Title: Cer with a 25:2 acyl chain

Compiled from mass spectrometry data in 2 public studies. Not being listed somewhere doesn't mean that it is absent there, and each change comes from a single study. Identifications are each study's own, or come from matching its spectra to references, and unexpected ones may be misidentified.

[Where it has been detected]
- epididymal adipose tissue (Mus musculus) | 1 study
- liver (Mus musculus) | 1 study
- skeletal muscle (Mus musculus) | 1 study